**Arabidopsis thaliana seeds 48 hours compared with 26 hours after imbibition (1 to 287 of 574)**

Arabidopsis thaliana Col-0 seeds were sampled 26 and 48 hours after imbibition. This interval covers radicle emergence and the start of seedling growth. Total protein from whole germinating seeds was measured by label-free LC-MS.

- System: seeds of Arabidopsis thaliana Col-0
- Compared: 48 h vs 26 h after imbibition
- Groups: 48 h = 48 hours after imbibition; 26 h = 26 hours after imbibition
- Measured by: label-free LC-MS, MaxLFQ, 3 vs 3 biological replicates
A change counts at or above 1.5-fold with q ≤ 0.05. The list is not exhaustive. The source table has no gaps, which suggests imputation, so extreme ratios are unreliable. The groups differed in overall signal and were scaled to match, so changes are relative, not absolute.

Of 1444 proteins tested, 289 were higher and 285 lower in “48 h” than in “26 h”.

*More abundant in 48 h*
Symbol	Protein	Factor	Same direction in
PBP1	PYK10-binding protein 1	220x	3/3
NAI2	TSA1-like protein	130x	3/3
APX1	L-ascorbate peroxidase 1, cytosolic	85x	3/3
JAL34	Jacalin-related lectin 34	79x	3/3
PME18	Pectinesterase/pectinesterase inhibitor 18	59x	3/3
PORB	Protochlorophyllide reductase B, chloroplastic	47x	3/3
NSP1	Thiohydroximate-O-sulfate sulfur/sulfate-lyase (nitrile-forming) NSP1	40x	3/3
AXS2	UDP-D-apiose/UDP-D-xylose synthase 2	26x	3/3
atpB	ATP synthase subunit beta, chloroplastic	24x	3/3
GSTF8	Glutathione S-transferase F8, chloroplastic	23x	3/3
PSBP1	Oxygen-evolving enhancer protein 2-1, chloroplastic	21x	3/3
HEMC	Porphobilinogen deaminase, chloroplastic	19x	3/3
PSBO1	Oxygen-evolving enhancer protein 1-1, chloroplastic	19x	3/3
RPL3A	Large ribosomal subunit protein uL3c	17x	3/3
RD21A	Cysteine proteinase RD21A	17x	3/3
RH3	DEAD-box ATP-dependent RNA helicase 3, chloroplastic	17x	3/3
METK3	S-adenosylmethionine synthase 3	15x	3/3
AT3G30330	50S ribosomal protein L12-3, chloroplastic	15x	3/3
At4g23670	AT4G23670 protein	15x	3/3
PETs	Polyprotein of EF-Ts, chloroplastic	15x	3/3
SAL1	3'(2'),5'-bisphosphate nucleotidase 1	15x	3/3
GSA2	Glutamate-1-semialdehyde 2,1-aminomutase 2, chloroplastic	14x	3/3
METK4	S-adenosylmethionine synthase 4	14x	3/3
MUSE7	28 kDa heat/acid-stable phosphoprotein-like protein	14x	3/3
HEME2	Uroporphyrinogen decarboxylase 2, chloroplastic	14x	3/3
At5g26280	AT5g26280/T19G15_130	13x	3/3
CP29A	29 kDa ribonucleoprotein, chloroplastic	13x	3/3
PATL2	Patellin-2	13x	3/3
RD21B	Probable cysteine protease RD21B	13x	3/3
SAM2	S-adenosylmethionine synthase 2	13x	3/3
RPL21	Large ribosomal subunit protein bL21c	12x	3/3
AT3G48870	Chaperone protein ClpC2, chloroplastic	12x	3/3
BXL2	Probable beta-D-xylosidase 2	12x	3/3
CHLI1	Magnesium-chelatase subunit ChlI-1, chloroplastic	11x	3/3
BGLU23	Beta-glucosidase 23	11x	3/3
UGD2	UDP-glucose 6-dehydrogenase 2	11x	3/3
HOL1	Thiocyanate methyltransferase 1	11x	3/3
AT1G07320	50S ribosomal protein L4, chloroplastic	10x	3/3
PER69	Peroxidase 69	10x	3/3
HTR2	Histone H3.1	10x	3/3
MLP28	MLP-like protein 28	10x	3/3
RPL35AB	Large ribosomal subunit protein eL33z	9.9x	3/3
rps5	Small ribosomal subunit protein uS5c	9.6x	3/3
RPL9	Large ribosomal subunit protein bL9c	9.6x	3/3
COX6B-1	Cytochrome c oxidase subunit 6b-1	9.4x	3/3
RPS27D	Small ribosomal subunit protein eS27w	9.3x	3/3
RPL27	Large ribosomal subunit protein bL27c	9.2x	3/3
NIT3	Nitrilase 3	9.1x	3/3
BGAL10	Beta-galactosidase 10	8.9x	3/3
GAMMACA2	Gamma carbonic anhydrase 2, mitochondrial	8.9x	3/3
CAD9	Probable cinnamyl alcohol dehydrogenase 9	8.8x	3/3
ANN2	Annexin D2	8.2x	3/3
GLYR2	Glyoxylate/succinic semialdehyde reductase 2, chloroplastic	8.2x	3/3
RPL15	Large ribosomal subunit protein uL15c	8.1x	3/3
RAF1.1	Rubisco accumulation factor 1.1, chloroplastic	8x	3/3
At5g24490	30S ribosomal protein	7.9x	3/3
PSRP2	Small ribosomal subunit protein cS22	7.8x	3/3
MJC20.7	Metal-dependent protein hydrolase	7.7x	3/3
BGLU21	Beta-glucosidase 21	7.7x	3/3
RCA	Ribulose bisphosphate carboxylase/oxygenase activase, chloroplastic	7.6x	3/3
CP33	RNA-binding protein CP33, chloroplastic	7.5x	3/3
BCA4	Beta carbonic anhydrase 4	7.3x	3/3
RPL35B	Large ribosomal subunit protein uL29y	7.3x	3/3
CP29B	RNA-binding protein CP29B, chloroplastic	7.2x	3/3
PMM	Phosphomannomutase	7.2x	3/3
RPS9	Small ribosomal subunit protein uS9c	7.1x	3/3
AT5G20250	Probable galactinol--sucrose galactosyltransferase 6	7.1x	3/3
APX3	L-ascorbate peroxidase 3	7.1x	3/3
RBP47A	Polyadenylate-binding protein RBP47A	7x	3/3
GLN1-1	Glutamine synthetase cytosolic isozyme 1-1	7x	3/3
CP31A	31 kDa ribonucleoprotein, chloroplastic	6.9x	3/3
CLPT1	ATP-dependent Clp protease ATP-binding subunit CLPT1, chloroplastic	6.9x	3/3
RPL10	Large ribosomal subunit protein uL10c	6.8x	3/3
RPL1	Large ribosomal subunit protein uL1c	6.8x	3/3
RPS25D	Small ribosomal subunit protein eS25x	6.8x	3/3
SOT16	Cytosolic sulfotransferase 16	6.7x	3/3
CPN60B2	Chaperonin 60 subunit beta 2, chloroplastic	6.7x	3/3
DHS2	Phospho-2-dehydro-3-deoxyheptonate aldolase 2, chloroplastic	6.6x	3/3
JAL33	Jacalin-related lectin 33	6.4x	3/3
RRF	Ribosome-recycling factor, chloroplastic	6.4x	3/3
CAM4	Calmodulin-4	6.2x	3/3
CLMP1	Protein CLMP1	6x	3/3
CPEFG	Elongation factor G, chloroplastic	5.9x	3/3
At4g02580	NADH dehydrogenase [ubiquinone] flavoprotein 2, mitochondrial	5.9x	3/3
MORF8	Multiple organellar RNA editing factor 8, chloroplastic/mitochondrial	5.9x	3/3
SDIRIP1	4a-hydroxytetrahydrobiopterin dehydratase	5.8x	3/3
At1g07660	Histone H4	5.7x	3/3
At3g14220	GDSL esterase/lipase At3g14220	5.6x	3/3
CP33C	RNA-binding (RRM/RBD/RNP motifs) family protein	5.6x	3/3
AKR2B	Ankyrin repeat domain-containing protein 2B	5.6x	3/3
RGGB	RGG repeats nuclear RNA binding protein B	5.6x	3/3
HISN4	Imidazole glycerol phosphate synthase hisHF, chloroplastic	5.5x	3/3
TSB1	Tryptophan synthase beta chain 1, chloroplastic	5.5x	3/3
RPL6	Large ribosomal subunit protein uL6c	5.5x	3/3
DAPF	Diaminopimelate epimerase, chloroplastic	5.5x	3/3
RPL24	Large ribosomal subunit protein uL24c	5.5x	3/3
Y14	RNA-binding protein Y14	5.4x	3/3
PORA	Protochlorophyllide reductase A, chloroplastic	5.3x	3/3
LYSA2	Diaminopimelate decarboxylase 2, chloroplastic	5.2x	3/3
At1g09310	T31J12.3 protein	5.2x	3/3
AT1G80460	Glycerol kinase	5.2x	3/3
At1g33040	Nascent polypeptide-associated complex subunit alpha-like protein 5	5.2x	3/3
RPL11	Large ribosomal subunit protein uL11c	5.2x	3/3
TIG	Trigger factor-like protein TIG, Chloroplastic	5.1x	3/3
rpl14	Large ribosomal subunit protein uL14c	5.1x	3/3
NTR2	Thioredoxin reductase 2	5.1x	3/3
XTH31	Xyloglucan endotransglucosylase/hydrolase protein 31	5x	3/3
NTF2A	Nuclear transport factor 2A	5x	3/3
CML13	Probable calcium-binding protein CML13	5x	3/3
CXE13	Probable carboxylesterase 13	4.9x	3/3
DRP2A	Dynamin-2A	4.9x	3/3
PME3	Pectinesterase/pectinesterase inhibitor 3	4.8x	3/3
HMGB4	High mobility group B protein 4	4.8x	3/3
CYSC1	Bifunctional L-3-cyanoalanine synthase/cysteine synthase C1, mitochondrial	4.8x	3/3
CHLD	Magnesium-chelatase subunit ChlD, chloroplastic	4.8x	3/3
MBG8.2	At5g54760	4.7x	3/3
CAC3	Acetyl-coenzyme A carboxylase carboxyl transferase subunit alpha, chloroplastic	4.7x	3/3
RPL13D	Large ribosomal subunit protein eL13x	4.6x	3/3
At4g01700	At4g01700	4.6x	3/3
RPL13	Large ribosomal subunit protein uL13c	4.6x	3/3
GSTF10	Glutathione S-transferase F10	4.6x	3/3
CPN10-2	10 kDa chaperonin 2, chloroplastic	4.6x	3/3
RANBP1B	Ran-binding protein 1 homolog b	4.5x	3/3
MS2	5-methyltetrahydropteroyltriglutamate--homocysteine methyltransferase 2	4.5x	3/3
ATS1	Glycerol-3-phosphate acyltransferase, chloroplastic	4.4x	3/3
VIP3	WD repeat-containing protein VIP3	4.4x	3/3
RPS1	Small ribosomal subunit protein bS1c	4.3x	3/3
At3g08740	Elongation factor P (EF-P) family protein	4.3x	3/3
RPL31	Large ribosomal subunit protein bL31c	4.3x	3/3
RPP2D	Large ribosomal subunit protein P2w	4.3x	3/3
MAP1B	Methionine aminopeptidase 1B, chloroplastic	4.3x	3/3
LOX1	Linoleate 9S-lipoxygenase 1	4.3x	3/3
At2g18110	Elongation factor 1-delta 2	4.2x	3/3
At1g56700	At1g56700	4.2x	3/3
At1g29370	RNA polymerase II degradation factor-like protein (DUF1296)	4.2x	3/3
NRS/ER	Bifunctional dTDP-4-dehydrorhamnose 3,5-epimerase/dTDP-4-dehydrorhamnose reductase	4.2x	3/3
At5g19370	Rhodanese-like/PpiC domain-containing protein 12, chloroplastic	4.2x	3/3
AT5G17710	GrpE protein homolog	4.2x	3/3
OMT1	Flavone 3'-O-methyltransferase 1	4.1x	3/3
REC1	Tetratricopeptide repeat (TPR)-like superfamily protein	4x	3/3
rpl2-A	Large ribosomal subunit protein uL2cz/uL2cy	4x	3/3
AT4G10480	Nascent polypeptide-associated complex subunit alpha-like protein 4	4x	3/3
At5g27410	Branched-chain-amino-acid aminotransferase-like protein 2	4x	3/3
RPS16-1	Small ribosomal subunit protein bS16cy	3.9x	3/3

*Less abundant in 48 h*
Gene	Name	Factor	Same direction in
ECP31	Late embryogenesis abundant protein 32	58x	3/3
RAB28	Late embryogenesis abundant protein 31	27x	3/3
LEA46	Late embryogenesis abundant protein 46	22x	3/3
MJE4.15	Glycine-rich protein family	18x	3/3
EM1	Em-like protein GEA1	18x	3/3
AP22.17	Late embryogenesis abundant (LEA) protein	14x	3/3
AT5G66400	Dehydrin Rab18	13x	3/3
BGAL3	Beta-galactosidase 3	9.6x	3/3
AT3G12203	Serine carboxypeptidase-like 17	8.8x	3/3
EM6	Em-like protein GEA6	8.4x	3/3
XTH25	Probable xyloglucan endotransglucosylase/hydrolase protein 25	7.9x	3/3
At4g25580	At4g25580/M7J2_50	7.8x	3/3
LEA25	Late embryogenesis abundant domain-containing protein / LEA domain-containing protein	7.7x	3/3
PDF1.1	Defensin-like protein 13	7.4x	3/3
F26K9_160	AT3g62730/F26K9_160	7.2x	3/3
AT2S2	2S seed storage protein 2	7x	3/3
AT5G52300	Low-temperature-induced 65 kDa protein	6.9x	3/3
PFK2	ATP-dependent 6-phosphofructokinase 2	6.3x	3/3
At1g09500	NAD(P)-binding Rossmann-fold superfamily protein	6.2x	3/3
AIG2LA	AIG2-like protein A	6x	3/3
AT2G29300	Tropinone reductase homolog At2g29300	5.8x	3/3
EXPA2	Expansin-A2	5.6x	3/3
At1g04560	AWPM-19-like family protein	5.5x	3/3
SDH2-3	Succinate dehydrogenase [ubiquinone] iron-sulfur subunit 3, mitochondrial	5.4x	3/3
MXA21.18	Bifunctional inhibitor/lipid-transfer protein/seed storage 2S albumin superfamily protein	5x	3/3
JAL36	Jacalin-related lectin 36	5x	3/3
ASPG1	Protein ASPARTIC PROTEASE IN GUARD CELL 1	4.9x	3/3
SUS3	Sucrose synthase 3	4.9x	3/3
At3g26720	Alpha-mannosidase At3g26720	4.8x	3/3
At4g12130	Putative transferase At4g12130, mitochondrial	4.8x	3/3
CLPP5	ATP-dependent Clp protease proteolytic subunit 5, chloroplastic	4.7x	3/3
RD19D	Probable cysteine protease RD19D	4.7x	3/3
AT4G12290	Amine oxidase	4.5x	3/3
HSP70-8	Heat shock 70 kDa protein 8	4.4x	3/3
UGT72D1	UDP-glycosyltransferase 72D1	4.3x	3/3
MLP31	MLP-like protein 31	4.2x	3/3
At3g05260	Glucose and ribitol dehydrogenase homolog 2	4.2x	3/3
At4g25140	Oleosin 18.5 kDa	4.2x	3/3
SUS2	Sucrose synthase 2	4x	3/3
AT2S1	2S seed storage protein 1	4x	3/3
HSP70-5	Heat shock 70 kDa protein 5	3.9x	3/3
AT2G02390	Glutathione S-transferase Z1	3.8x	3/3
PME36	Probable pectinesterase/pectinesterase inhibitor 36	3.8x	3/3
DNAJ	At2g20560/T13C7.15	3.7x	3/3
AT2G25890	Oleosin	3.7x	3/3
LEA29	Late embryogenesis abundant protein 29	3.7x	3/3
AOP3	2-oxoglutarate-dependent dioxygenase AOP3	3.6x	3/3
AT3G30190	Oleosin 20.3 kDa	3.5x	3/3
MPL12.1	At5g46230	3.5x	3/3
MRF3	MA3 DOMAIN-CONTAINING TRANSLATION REGULATORY FACTOR 3	3.5x	3/3
PARP3	Protein ADP-ribosyltransferase PARP3	3.5x	3/3
MXA21.17	Bifunctional inhibitor/lipid-transfer protein/seed storage 2S albumin superfamily protein	3.5x	3/3
LEA7	Late embryogenesis abundant protein 7	3.5x	3/3
HSD1	11-beta-hydroxysteroid dehydrogenase 1B	3.5x	3/3
HSD5	11-beta-hydroxysteroid dehydrogenase-like 5	3.5x	3/3
At3g57890	TBCC domain-containing protein 1	3.5x	3/3
At3g01570	Oleosin 5	3.4x	3/3
VEP1	3-oxo-Delta(4,5)-steroid 5-beta-reductase	3.4x	3/3
PDC2	Pyruvate decarboxylase 2	3.4x	3/3
SCPL19	Serine carboxypeptidase-like 19	3.4x	3/3
CCT5	T-complex protein 1 subunit epsilon	3.4x	3/3
SKS6	SKU5-similar 6	3.4x	3/3
AT3G42170	Zinc finger BED domain-containing protein DAYSLEEPER	3.3x	3/3
BGLU19	Beta-glucosidase 19	3.2x	3/3
G6PD6	Glucose-6-phosphate 1-dehydrogenase 6, cytoplasmic	3.2x	3/3
MPA24.10	2-oxoglutarate dehydrogenase, mitochondrial	3.2x	3/3
ChlADR1	NADPH-dependent aldehyde reductase 1, chloroplastic	3.2x	3/3
PPD3	PsbP domain-containing protein 3, chloroplastic	3.2x	3/3
PMRT15	Protein arginine N-methyltransferase 1.5	3.1x	3/3
At5g22810	GDSL esterase/lipase At5g22810	3.1x	3/3
At4g29120	Probable 3-hydroxyisobutyrate dehydrogenase-like 1, mitochondrial	3x	3/3
FLA1	Fasciclin-like arabinogalactan protein 1	3x	3/3
ATNPC1-2	Patched family protein	3x	3/3
LGALDH	L-galactose dehydrogenase	3x	3/3
F18E5.200	AT4g21580/F18E5_200	3x	3/3
NSP2	Thiohydroximate-O-sulfate sulfur/sulfate-lyase (nitrile-forming) NSP2	3x	3/3
ADH1	Alcohol dehydrogenase class-P	2.9x	3/3
CAR7	Protein C2-DOMAIN ABA-RELATED 7	2.9x	3/3
MQJ2.6	Cinnamoyl-CoA reductase-like protein	2.9x	3/3
XERO2	Dehydrin Xero 2	2.9x	3/3
PXG1	Peroxygenase 1	2.9x	3/3
PXG2	Peroxygenase 2	2.9x	3/3
FER2	Ferritin-2, chloroplastic	2.9x	3/3
SESA5	2S seed storage protein 5	2.9x	3/3
At3g16190	Probable inactive nicotinamidase At3g16190	2.8x	3/3
At5g01670	At5g01670	2.8x	3/3
AT3G27300	Glucose-6-phosphate 1-dehydrogenase, cytoplasmic isoform 1	2.8x	3/3
CLPB1	Chaperone protein ClpB1	2.8x	3/3
AAO1	Indole-3-acetaldehyde oxidase	2.8x	3/3
AT4G19410	Pectin acetylesterase 7	2.8x	3/3
CRB	12S seed storage protein CRB	2.8x	3/3
HACL	2-hydroxyacyl-CoA lyase	2.7x	3/3
bVPE	Vacuolar-processing enzyme beta-isozyme	2.7x	3/3
APA2	Aspartic proteinase A2	2.7x	3/3
At1g07080	At1g07080/F10K1_15	2.7x	3/3
AT2S4	2S seed storage protein 4	2.7x	3/3
ELF5A-3	Eukaryotic translation initiation factor 5A-3	2.7x	3/3
EXL2	Protein EXORDIUM-like 2	2.6x	3/3
NUDT3	Nudix hydrolase 3	2.6x	3/3
CYTC-1	Cytochrome c-1	2.6x	3/3
APSE	Alpha-galactosidase	2.6x	3/3
MLP3	Major latex protein type3	2.6x	3/3
FUC95A	Alpha-L-fucosidase 2	2.6x	3/3
At5g40420	Oleosin 21.2 kDa	2.6x	3/3
At1g66430	Probable fructokinase-6, chloroplastic	2.6x	3/3
MSD2	Superoxide dismutase [Mn] 2, mitochondrial	2.5x	3/3
CBSCBS2	SNF1-related protein kinase regulatory subunit gamma-1-like	2.5x	3/3
At5g66090	Cell wall integrity/stress response component	2.5x	3/3
ACO1	Aconitate hydratase 1	2.5x	3/3
APA1	Aspartic proteinase A1	2.5x	3/3
MOJ9.20	Eukaryotic aspartyl protease family protein	2.5x	3/3
F2A19.140	AT3g61540/F2A19_140	2.5x	3/3
TKL-2	Transketolase-2, chloroplastic	2.5x	3/3
PER12	Peroxidase 12	2.5x	3/3
CAD1	Probable cinnamyl alcohol dehydrogenase 1	2.5x	3/3
NADP-ME1	NADP-dependent malic enzyme 1	2.5x	3/3
F17F16.3	F17F16.3 protein	2.5x	3/3
IMPA1	Importin subunit alpha-1	2.5x	3/3
ECP63	Late embryogenesis abundant protein ECP63	2.5x	3/3
PAP85	Vicilin-like seed storage protein At3g22640	2.5x	3/3
CRC	12S seed storage protein CRC	2.5x	3/3
PPA6	Soluble inorganic pyrophosphatase 6, chloroplastic	2.4x	3/3
At2g34700	Pollen Ole e 1 allergen and extensin family protein	2.4x	3/3
At5g44310	Late embryogenesis abundant protein (LEA) family protein	2.4x	3/3
AT4G04460	Aspartic proteinase A3	2.4x	3/3
HSP17.4A	17.4 kDa class I heat shock protein	2.4x	3/3
ALDH5F1	Succinate-semialdehyde dehydrogenase, mitochondrial	2.4x	3/3
AGO4	Protein argonaute 4	2.4x	3/3
At4g36195	Prolyl carboxypeptidase like protein	2.4x	3/3
CRL1	NAD(P)-binding Rossmann-fold superfamily protein	2.4x	3/3
BXL4	Beta-D-xylosidase 4	2.4x	3/3
DJ1B	Protein DJ-1 homolog B	2.4x	3/3
MLP1	At1g14950/F10B6_18	2.4x	3/3
At4g03200	Catalytics	2.4x	3/3
At2g28490	Vicilin-like seed storage protein At2g28490	2.4x	3/3
LPD2	Dihydrolipoyl dehydrogenase 2, chloroplastic	2.4x	3/3
TPP2	Tripeptidyl-peptidase 2	2.4x	3/3
OBAP2C	Oil body-associated protein 2C	2.4x	3/3
SBTI1.1	Subtilisin-like protease SBT1.1	2.4x	3/3
At1g47980	Desiccation-like protein	2.4x	3/3
At1g50380	Prolyl endopeptidase	2.4x	3/3
HSP90-1	Heat shock protein 90-1	2.4x	3/3
AKR4C8	Aldo-keto reductase family 4 member C8	2.4x	3/3

Many plastid proteins rise steeply, including photosystem II extrinsic subunits, protochlorophyllide reductase B, tetrapyrrole enzymes (HEMC, HEME2, GSA2) and chloroplast translation factors. So do the ER-body protein NAI2, PYK10-binding protein 1 and the lectin JAL34. LEA, dehydrin and Em proteins fall sharply. The largest rises partly reflect proteins near the detection limit at 26 h, and by 48 h the sample mixes emerging seedling, endosperm and seed coat.